SHexCer 16:0

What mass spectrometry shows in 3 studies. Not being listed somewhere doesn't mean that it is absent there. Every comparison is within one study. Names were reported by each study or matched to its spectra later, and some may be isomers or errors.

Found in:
* epididymal adipose tissue (Mus musculus); 1 study
* cerebral cortex (Mus musculus); 1 study
* skeletal muscle (Mus musculus); 1 study
* entorhinal cortex (Mus musculus); 1 study
* primary visual cortex (Mus musculus); 1 study

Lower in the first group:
* cerebral cortex of male C57BL/6J mice | aged (112 weeks) vs young (8 weeks) | 3.3× (n=5)